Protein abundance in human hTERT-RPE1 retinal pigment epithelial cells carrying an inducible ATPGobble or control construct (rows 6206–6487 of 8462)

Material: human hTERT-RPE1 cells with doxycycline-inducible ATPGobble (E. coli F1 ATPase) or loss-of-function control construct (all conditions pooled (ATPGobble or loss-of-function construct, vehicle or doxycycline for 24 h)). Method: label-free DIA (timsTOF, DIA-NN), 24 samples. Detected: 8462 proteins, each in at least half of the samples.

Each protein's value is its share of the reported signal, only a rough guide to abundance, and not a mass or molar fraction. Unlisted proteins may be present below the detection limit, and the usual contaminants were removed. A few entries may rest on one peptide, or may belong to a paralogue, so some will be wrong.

| gene name | protein name | abundance (ppm) | detected in |
| --- | --- | --- | --- |
| TIPIN | TIMELESS-interacting protein | 8.9 | 24/24 |
| RECK | Reversion-inducing cysteine-rich protein with Kazal motifs | 8.9 | 24/24 |
| FBXL8 | F-box/LRR-repeat protein 8 | 8.9 | 24/24 |
| NDST1 | Bifunctional heparan sulfate N-deacetylase/N-sulfotransferase 1 | 8.9 | 24/24 |
| RBM41 | RNA-binding protein 41 | 8.9 | 22/24 |
| NAV2 | Neuron navigator 2 | 8.9 | 24/24 |
| TERF2 | Telomeric repeat-binding factor 2 | 8.9 | 24/24 |
| VPS13D | Intermembrane lipid transfer protein VPS13D | 8.9 | 24/24 |
| ENPP1 | Ectonucleotide pyrophosphatase/phosphodiesterase family member 1 | 8.9 | 24/24 |
| CHCHD4 | Mitochondrial intermembrane space import and assembly protein 40 | 8.9 | 24/24 |
| FZD6 | Frizzled-6 | 8.9 | 24/24 |
| ZNRF2 | E3 ubiquitin-protein ligase ZNRF2 | 8.9 | 24/24 |
| ZNF503 | Zinc finger protein 503 | 8.9 | 21/24 |
| ITPKC | Inositol-trisphosphate 3-kinase C | 8.9 | 24/24 |
| USP40 | Ubiquitin carboxyl-terminal hydrolase 40 | 8.9 | 24/24 |
| E2F3 | Transcription factor E2F3 | 8.9 | 24/24 |
| TYK2 | Non-receptor tyrosine-protein kinase TYK2 | 8.9 | 24/24 |
| LYRM2 | LYR motif-containing protein 2 | 8.9 | 19/24 |
| EEF1AKMT2 | EEF1A lysine methyltransferase 2 | 8.9 | 24/24 |
| BMPR1A | Bone morphogenetic protein receptor type-1A | 8.9 | 24/24 |
| TRIAP1 | TP53-regulated inhibitor of apoptosis 1 | 8.9 | 24/24 |
| NCOA6 | Nuclear receptor coactivator 6 | 8.9 | 24/24 |
| SMYD2 | N-lysine methyltransferase SMYD2 | 8.9 | 24/24 |
| SAMD1 | Sterile alpha motif domain-containing protein 1 | 8.9 | 24/24 |
| RAB38 | Ras-related protein Rab-38 | 8.9 | 24/24 |
| EAPP | E2F-associated phosphoprotein | 8.9 | 24/24 |
| G6PC3 | Glucose-6-phosphatase 3 | 8.9 | 19/24 |
| DNLZ | DNL-type zinc finger protein | 8.9 | 24/24 |
| PKNOX1 | Homeobox protein PKNOX1 | 8.8 | 24/24 |
| UNC13B | Protein unc-13 homolog B | 8.8 | 24/24 |
| ARHGEF10L | Rho guanine nucleotide exchange factor 10-like protein | 8.8 | 24/24 |
| PRDM16 | Histone-lysine N-methyltransferase PRDM16 | 8.8 | 24/24 |
| LAMA4 | Laminin subunit alpha-4 | 8.8 | 24/24 |
| EVI5L | EVI5-like protein | 8.8 | 24/24 |
| ECSIT | Evolutionarily conserved signaling intermediate in Toll pathway, mitochondrial | 8.8 | 24/24 |
| ZMYM1 | Zinc finger MYM-type protein 1 | 8.8 | 24/24 |
| MTX3 | Metaxin-3 | 8.8 | 24/24 |
| TBC1D25 | TBC1 domain family member 25 | 8.8 | 24/24 |
| ST7 | Suppressor of tumorigenicity 7 protein | 8.8 | 23/24 |
| USP1 | Ubiquitin carboxyl-terminal hydrolase 1 | 8.8 | 22/24 |
| CLK3 | Dual specificity protein kinase CLK3 | 8.8 | 24/24 |
| MAPKAP1 | Target of rapamycin complex 2 subunit MAPKAP1 | 8.8 | 24/24 |
| ST3GAL2 | CMP-N-acetylneuraminate-beta-galactosamide-alpha-2,3-sialyltransferase 2 | 8.8 | 16/24 |
| CUEDC1 | CUE domain-containing protein 1 | 8.8 | 24/24 |
| FASTKD5 | FAST kinase domain-containing protein 5, mitochondrial | 8.7 | 24/24 |
| RNF146 | E3 ubiquitin-protein ligase RNF146 | 8.7 | 23/24 |
| TMEM41A | Transmembrane protein 41A | 8.7 | 24/24 |
| DCLK2 | Serine/threonine-protein kinase DCLK2 | 8.7 | 22/24 |
| STIM2 | Stromal interaction molecule 2 | 8.7 | 24/24 |
| DGCR8 | Microprocessor complex subunit DGCR8 | 8.7 | 24/24 |
| CDH6 | Cadherin-6 | 8.7 | 24/24 |
| PTRH1 | Peptidyl-tRNA hydrolase | 8.7 | 23/24 |
| EXT1 | Exostosin-1 | 8.7 | 24/24 |
| PPOX | Protoporphyrinogen oxidase | 8.7 | 24/24 |
| NCOA4 | Nuclear receptor coactivator 4 | 8.7 | 23/24 |
| C9orf40 | Uncharacterized protein C9orf40 | 8.7 | 23/24 |
| ABCB10 | ATP-binding cassette sub-family B member 10, mitochondrial | 8.7 | 24/24 |
| MAP3K6 | Mitogen-activated protein kinase kinase kinase 6 | 8.7 | 24/24 |
| ZNF106 | Zinc finger protein 106 | 8.7 | 24/24 |
| USF1 | Upstream stimulatory factor 1 | 8.7 | 24/24 |
| IFT172 | Intraflagellar transport protein 172 homolog | 8.7 | 24/24 |
| MED13 | Mediator of RNA polymerase II transcription subunit 13 | 8.7 | 24/24 |
| MARF1 | Meiosis regulator and mRNA stability factor 1 | 8.7 | 24/24 |
| N4BP1 | NEDD4-binding protein 1 | 8.7 | 24/24 |
| DDHD2 | Triacylglycerol hydrolase DDHD2 | 8.7 | 24/24 |
| NTN4 | Netrin-4 | 8.6 | 24/24 |
| KLHL7 | Kelch-like protein 7 | 8.6 | 24/24 |
| ANK3 | Ankyrin-3 | 8.6 | 24/24 |
| DSCC1 | Sister chromatid cohesion protein DCC1 | 8.6 | 24/24 |
| DENND2B | DENN domain-containing protein 2B | 8.6 | 24/24 |
| TEX2 | Testis-expressed protein 2 | 8.6 | 24/24 |
| CFAP298 | Cilia- and flagella-associated protein 298 | 8.6 | 24/24 |
| MED9 | Mediator of RNA polymerase II transcription subunit 9 | 8.6 | 24/24 |
| ABCC4 | ATP-binding cassette sub-family C member 4 | 8.6 | 24/24 |
| TIMP1 | Metalloproteinase inhibitor 1 | 8.6 | 24/24 |
| DENND4A | C-myc promoter-binding protein | 8.6 | 24/24 |
| KHNYN | Protein KHNYN | 8.6 | 24/24 |
| WDCP | WD repeat and coiled-coil-containing protein | 8.6 | 24/24 |
| SPINDOC | Spindlin interactor and repressor of chromatin-binding protein | 8.6 | 24/24 |
| DDX11 | ATP-dependent DNA helicase DDX11 | 8.6 | 23/24 |
| CPN1 | Carboxypeptidase N catalytic chain | 8.6 | 24/24 |
| KANSL1 | KAT8 regulatory NSL complex subunit 1 | 8.6 | 23/24 |
| LRRC14 | Leucine-rich repeat-containing protein 14 | 8.6 | 24/24 |
| ZNF451 | E3 SUMO-protein ligase ZNF451 | 8.6 | 24/24 |
| VAMP4 | Vesicle-associated membrane protein 4 | 8.6 | 24/24 |
| PDE5A | cGMP-specific 3',5'-cyclic phosphodiesterase | 8.6 | 24/24 |
| OXNAD1 | Oxidoreductase NAD-binding domain-containing protein 1 | 8.6 | 24/24 |
| TRNAU1AP | tRNA selenocysteine 1-associated protein 1 | 8.5 | 24/24 |
| GBA2 | Non-lysosomal glucosylceramidase | 8.5 | 24/24 |
| SBF2 | Myotubularin-related protein 13 | 8.5 | 24/24 |
| FANCA | Fanconi anemia group A protein | 8.5 | 22/24 |
| DHX40 | Probable ATP-dependent RNA helicase DHX40 | 8.5 | 24/24 |
| ZNF281 | Zinc finger protein 281 | 8.5 | 24/24 |
| SETMAR | Histone-lysine N-methyltransferase SETMAR | 8.5 | 24/24 |
| ZFYVE27 | Protrudin | 8.5 | 23/24 |
| RARA | Retinoic acid receptor alpha | 8.5 | 24/24 |
| EBP | 3-beta-hydroxysteroid-Delta(8),Delta(7)-isomerase | 8.5 | 22/24 |
| TPGS1 | Tubulin polyglutamylase complex subunit 1 | 8.5 | 24/24 |
| FAM171A1 | Protein FAM171A1 | 8.5 | 24/24 |
| BTBD9 | BTB/POZ domain-containing protein 9 | 8.5 | 24/24 |
| LPXN | Leupaxin | 8.5 | 24/24 |
| MAN2C1 | Alpha-mannosidase 2C1 | 8.5 | 24/24 |
| HOOK2 | Protein Hook homolog 2 | 8.5 | 24/24 |
| REXO4 | RNA exonuclease 4 | 8.5 | 24/24 |
| SCO2 | Protein SCO2 homolog, mitochondrial | 8.5 | 24/24 |
| TRPC4AP | Short transient receptor potential channel 4-associated protein | 8.4 | 24/24 |
| VPS72 | Vacuolar protein sorting-associated protein 72 homolog | 8.4 | 22/24 |
| GEN1 | Flap endonuclease GEN homolog 1 | 8.4 | 24/24 |
| LTBP3 | Latent-transforming growth factor beta-binding protein 3 | 8.4 | 24/24 |
| RAD51C | DNA repair protein RAD51 homolog 3 | 8.4 | 24/24 |
| PIK3CD | Phosphatidylinositol 4,5-bisphosphate 3-kinase catalytic subunit delta isoform | 8.4 | 24/24 |
| PALD1 | Paladin | 8.4 | 24/24 |
| BANP | Protein BANP | 8.4 | 23/24 |
| IFT22 | Intraflagellar transport protein 22 homolog | 8.4 | 24/24 |
| YIPF6 | Protein YIPF6 | 8.4 | 23/24 |
| DDX60 | Probable ATP-dependent RNA helicase DDX60 | 8.4 | 24/24 |
| ZNF277 | Zinc finger protein 277 | 8.4 | 23/24 |
| NHSL1 | NHS-like protein 1 | 8.4 | 24/24 |
| WASHC2C | WASH complex subunit 2C | 8.4 | 24/24 |
| ACOX3 | Peroxisomal acyl-coenzyme A oxidase 3 | 8.4 | 24/24 |
| DBNDD1 | Dysbindin domain-containing protein 1 | 8.4 | 23/24 |
| RAB4B | Ras-related protein Rab-4B | 8.4 | 24/24 |
| MEGF9 | Multiple epidermal growth factor-like domains protein 9 | 8.4 | 24/24 |
| TMEM63B | Mechanosensitive cation channel TMEM63B | 8.4 | 23/24 |
| PANK2 | Pantothenate kinase 2, mitochondrial | 8.4 | 24/24 |
| MB21D2 | Nucleotidyltransferase MB21D2 | 8.4 | 24/24 |
| MND1 | Meiotic nuclear division protein 1 homolog | 8.4 | 24/24 |
| HUS1 | Checkpoint protein HUS1 | 8.3 | 24/24 |
| MSANTD2 | Myb/SANT-like DNA-binding domain-containing protein 2 | 8.3 | 24/24 |
| ZNF574 | Zinc finger protein 574 | 8.3 | 24/24 |
| RNF41 | E3 ubiquitin-protein ligase NRDP1 | 8.3 | 24/24 |
| POM121 | Nuclear envelope pore membrane protein POM 121 | 8.3 | 24/24 |
| CCDC97 | Coiled-coil domain-containing protein 97 | 8.3 | 24/24 |
| SEC14L1 | SEC14-like protein 1 | 8.3 | 24/24 |
| SCML2 | Sex comb on midleg-like protein 2 | 8.3 | 24/24 |
| RAB30 | Ras-related protein Rab-30 | 8.3 | 24/24 |
| AMZ2 | Archaemetzincin-2 | 8.3 | 24/24 |
| CTSH | Pro-cathepsin H | 8.3 | 24/24 |
| PHRF1 | PHD and RING finger domain-containing protein 1 | 8.3 | 24/24 |
| CENPK | Centromere protein K | 8.3 | 23/24 |
| MBIP | MAP3K12-binding inhibitory protein 1 | 8.3 | 24/24 |
| ZNHIT6 | Box C/D snoRNA protein 1 | 8.3 | 24/24 |
| TMEM9B | Transmembrane protein 9B | 8.3 | 24/24 |
| ROGDI | Protein rogdi homolog | 8.3 | 24/24 |
| PIAS3 | E3 SUMO-protein ligase PIAS3 | 8.3 | 22/24 |
| KYAT1 | Kynurenine--oxoglutarate transaminase 1 | 8.3 | 24/24 |
| ZBED1 | E3 SUMO-protein ligase ZBED1 | 8.3 | 24/24 |
| REEP4 | Receptor expression-enhancing protein 4 | 8.3 | 24/24 |
| PTOV1 | Prostate tumor-overexpressed gene 1 protein | 8.3 | 23/24 |
| KIAA0319L | Dyslexia-associated protein KIAA0319-like protein | 8.3 | 24/24 |
| AGTPBP1 | Cytosolic carboxypeptidase 1 | 8.3 | 24/24 |
| AMOTL1 | Angiomotin-like protein 1 | 8.3 | 24/24 |
| COX7C | Cytochrome c oxidase subunit 7C, mitochondrial | 8.3 | 22/24 |
| QSER1 | Glutamine and serine-rich protein 1 | 8.3 | 24/24 |
| LMBRD2 | G-protein coupled receptor-associated protein LMBRD2 | 8.3 | 23/24 |
| DPH6 | Diphthine--ammonia ligase | 8.2 | 24/24 |
| CHPT1 | Cholinephosphotransferase 1 | 8.2 | 22/24 |
| LIN37 | Protein lin-37 homolog | 8.2 | 24/24 |
| DLG3 | Disks large homolog 3 | 8.2 | 24/24 |
| METTL21A | Protein N-lysine methyltransferase METTL21A | 8.2 | 24/24 |
| JADE1 | Protein Jade-1 | 8.2 | 24/24 |
| DNAJB14 | DnaJ homolog subfamily B member 14 | 8.2 | 24/24 |
| CHD9 | Chromodomain-helicase-DNA-binding protein 9 | 8.2 | 23/24 |
| PHF20L1 | PHD finger protein 20-like protein 1 | 8.2 | 20/24 |
| MAB21L1 | Putative nucleotidyltransferase MAB21L1 | 8.2 | 24/24 |
| NKAP | NF-kappa-B-activating protein | 8.2 | 24/24 |
| COL1A2 | Collagen alpha-2(I) chain | 8.2 | 24/24 |
| SORBS2 | Sorbin and SH3 domain-containing protein 2 | 8.2 | 24/24 |
| ELL | RNA polymerase II elongation factor ELL | 8.2 | 24/24 |
| SLC25A17 | Peroxisomal membrane protein PMP34 | 8.2 | 24/24 |
| TXN2 | Thioredoxin, mitochondrial | 8.1 | 24/24 |
| MROH1 | Maestro heat-like repeat-containing protein family member 1 | 8.1 | 24/24 |
| SLC23A2 | Solute carrier family 23 member 2 | 8.1 | 24/24 |
| NHEJ1 | Non-homologous end-joining factor 1 | 8.1 | 24/24 |
| POLR3K | DNA-directed RNA polymerase III subunit RPC10 | 8.1 | 24/24 |
| ZCCHC10 | Zinc finger CCHC domain-containing protein 10 | 8.1 | 24/24 |
| C2CD2 | C2 domain-containing protein 2 | 8.1 | 24/24 |
| SH3BP2 | SH3 domain-binding protein 2 | 8.1 | 24/24 |
| CNTN1 | Contactin-1 | 8.1 | 20/24 |
| MANBAL | Protein MANBAL | 8.1 | 23/24 |
| MANBA | Beta-mannosidase | 8.1 | 24/24 |
| CNOT8 | CCR4-NOT transcription complex subunit 8 | 8.1 | 24/24 |
| ROBO1 | Roundabout homolog 1 | 8.1 | 24/24 |
| CDC42EP2 | Cdc42 effector protein 2 | 8.1 | 24/24 |
| FGF1 | Fibroblast growth factor 1 | 8.1 | 23/24 |
| TAPT1 | Transmembrane anterior posterior transformation protein 1 homolog | 8.1 | 24/24 |
| DDX12P | Putative ATP-dependent DNA helicase DDX12 | 8.1 | 19/24 |
| HJURP | Holliday junction recognition protein | 8.1 | 24/24 |
| RALGAPB | Ral GTPase-activating protein subunit beta | 8.1 | 24/24 |
| KHDC4 | KH homology domain-containing protein 4 | 8.1 | 24/24 |
| MTRES1 | Mitochondrial transcription rescue factor 1 | 8.1 | 24/24 |
| NFATC3 | Nuclear factor of activated T-cells, cytoplasmic 3 | 8.1 | 24/24 |
| POLR3G | DNA-directed RNA polymerase III subunit RPC7 | 8.1 | 21/24 |
| TCP11L2 | T-complex protein 11-like protein 2 | 8.1 | 22/24 |
| FCSK | L-fucose kinase | 8.1 | 24/24 |
| CHPF | Chondroitin sulfate synthase 2 | 8 | 24/24 |
| RTTN | Rotatin | 8 | 24/24 |
| SLC25A16 | Solute carrier family 25 member 16 | 8 | 24/24 |
| GPCPD1 | Glycerophosphocholine phosphodiesterase GPCPD1 | 8 | 24/24 |
| MFSD10 | Major facilitator superfamily domain-containing protein 10 | 8 | 23/24 |
| NAA38 | N-alpha-acetyltransferase 38, NatC auxiliary subunit | 8 | 23/24 |
| NFXL1 | NF-X1-type zinc finger protein NFXL1 | 8 | 24/24 |
| DENND5B | DENN domain-containing protein 5B | 8 | 24/24 |
| MRPL34 | Large ribosomal subunit protein bL34m | 8 | 24/24 |
| TOR2A | Torsin-2A | 8 | 24/24 |
| XYLT2 | Xylosyltransferase 2 | 8 | 24/24 |
| MRPL10 | Large ribosomal subunit protein uL10m | 8 | 23/24 |
| FAM89B | Leucine repeat adapter protein 25 | 8 | 23/24 |
| IFT80 | Intraflagellar transport protein 80 homolog | 8 | 24/24 |
| CCDC90B | Coiled-coil domain-containing protein 90B, mitochondrial | 8 | 21/24 |
| ACOT6 | Acyl-coenzyme A thioesterase 6 | 8 | 14/24 |
| ERCC8 | DNA excision repair protein ERCC-8 | 8 | 23/24 |
| GPRASP2 | G-protein coupled receptor-associated sorting protein 2 | 8 | 24/24 |
| TUBGCP5 | Gamma-tubulin complex component 5 | 8 | 24/24 |
| BRMS1 | Breast cancer metastasis-suppressor 1 | 8 | 23/24 |
| ANKRD13D | Ankyrin repeat domain-containing protein 13D | 8 | 24/24 |
| CETN3 | Centrin-3 | 8 | 24/24 |
| CDC37L1 | Hsp90 co-chaperone Cdc37-like 1 | 7.9 | 24/24 |
| TMEM131 | Transmembrane protein 131 | 7.9 | 24/24 |
| FKBPL | FK506-binding protein-like | 7.9 | 18/24 |
| APBA2 | Amyloid-beta A4 precursor protein-binding family A member 2 | 7.9 | 24/24 |
| MAML1 | Mastermind-like protein 1 | 7.9 | 23/24 |
| VRK3 | Serine/threonine-protein kinase VRK3 | 7.9 | 23/24 |
| HDAC8 | Histone deacetylase 8 | 7.9 | 24/24 |
| RUSC2 | AP-4 complex accessory subunit RUSC2 | 7.9 | 24/24 |
| TAMM41 | Phosphatidate cytidylyltransferase, mitochondrial | 7.9 | 24/24 |
| ANKRD40 | Ankyrin repeat domain-containing protein 40 | 7.9 | 24/24 |
| LGR4 | Leucine-rich repeat-containing G-protein coupled receptor 4 | 7.9 | 23/24 |
| FLI1 | Friend leukemia integration 1 transcription factor | 7.9 | 24/24 |
| GBP2 | Guanylate-binding protein 2 | 7.9 | 23/24 |
| SP3 | Transcription factor Sp3 | 7.9 | 24/24 |
| MKNK1 | MAP kinase-interacting serine/threonine-protein kinase 1 | 7.9 | 21/24 |
| PTPRA | Receptor-type tyrosine-protein phosphatase alpha | 7.9 | 23/24 |
| ETS1 | Protein C-ets-1 | 7.9 | 24/24 |
| SPPL2A | Signal peptide peptidase-like 2A | 7.9 | 23/24 |
| TGFBR1 | TGF-beta receptor type-1 | 7.9 | 23/24 |
| UBN1 | Ubinuclein-1 | 7.9 | 24/24 |
| CEP135 | Centrosomal protein of 135 kDa | 7.9 | 23/24 |
| AP4S1 | AP-4 complex subunit sigma-1 | 7.9 | 24/24 |
| RGPD2/RGPD1 | RANBP2-like and GRIP domain-containing protein 2 | 7.9 | 16/24 |
| MAP3K7CL | MAP3K7 C-terminal-like protein | 7.8 | 16/24 |
| FZR1 | Fizzy-related protein homolog | 7.8 | 23/24 |
| TRMT13 | tRNA:m(4)X modification enzyme TRM13 homolog | 7.8 | 22/24 |
| MAST2 | Microtubule-associated serine/threonine-protein kinase 2 | 7.8 | 23/24 |
| CLASRP | CLK4-associating serine/arginine rich protein | 7.8 | 24/24 |
| IRS1 | Insulin receptor substrate 1 | 7.8 | 24/24 |
| PRRX1 | Paired mesoderm homeobox protein 1 | 7.8 | 21/24 |
| GTPBP2 | GTP-binding protein 2 | 7.8 | 24/24 |
| RBM38 | RNA-binding protein 38 | 7.8 | 24/24 |
| BBS7 | BBSome complex member BBS7 | 7.8 | 23/24 |
| STX1B | Syntaxin-1B | 7.8 | 23/24 |
| TXNDC15 | Thioredoxin domain-containing protein 15 | 7.8 | 23/24 |
| BCL2L12 | Bcl-2-like protein 12 | 7.8 | 24/24 |
| SAT2 | Thialysine N-epsilon-acetyltransferase | 7.8 | 24/24 |
| ZKSCAN1 | Zinc finger protein with KRAB and SCAN domains 1 | 7.8 | 24/24 |
| RPAIN | RPA-interacting protein | 7.8 | 24/24 |
| ZNF830 | Zinc finger protein 830 | 7.8 | 24/24 |
| SKA2 | Spindle and kinetochore-associated protein 2 | 7.8 | 24/24 |
| CHST11 | Carbohydrate sulfotransferase 11 | 7.8 | 19/24 |
| TSTD2 | Thiosulfate sulfurtransferase/rhodanese-like domain-containing protein 2 | 7.8 | 24/24 |
| EDEM2 | ER degradation-enhancing alpha-mannosidase-like protein 2 | 7.8 | 20/24 |
| CEP104 | Centrosomal protein of 104 kDa | 7.8 | 20/24 |
| AMPD3 | AMP deaminase 3 | 7.8 | 22/24 |
| CDC25B | M-phase inducer phosphatase 2 | 7.8 | 19/24 |
| STC1 | Stanniocalcin-1 | 7.8 | 19/24 |
| HGFAC | Hepatocyte growth factor activator serine protease | 7.8 | 24/24 |
| SERPINE2 | Glia-derived nexin | 7.8 | 22/24 |
| ARHGEF5 | Rho guanine nucleotide exchange factor 5 | 7.8 | 24/24 |
| TMEM68 | DGAT1/2-independent enzyme synthesizing storage lipids | 7.7 | 22/24 |
| ATM | Serine-protein kinase ATM | 7.7 | 24/24 |
| SNAP47 | Synaptosomal-associated protein 47 | 7.7 | 24/24 |
| TMEM87B | Transmembrane protein 87B | 7.7 | 24/24 |
| TIMMDC1 | Complex I assembly factor TIMMDC1, mitochondrial | 7.7 | 24/24 |
| TMEM201 | Transmembrane protein 201 | 7.7 | 23/24 |
| GABPB1 | GA-binding protein subunit beta-1 | 7.7 | 24/24 |
| MED28 | Mediator of RNA polymerase II transcription subunit 28 | 7.7 | 22/24 |
| PARVB | Beta-parvin | 7.7 | 23/24 |
| MAPK12 | Mitogen-activated protein kinase 12 | 7.7 | 24/24 |
| FAM234B | Protein FAM234B | 7.7 | 15/24 |
| CLK2 | Dual specificity protein kinase CLK2 | 7.7 | 24/24 |
| SLC39A6 | Zinc transporter ZIP6 | 7.7 | 23/24 |
| ALG6 | Dolichyl pyrophosphate Man9GlcNAc2 alpha-1,3-glucosyltransferase | 7.7 | 20/24 |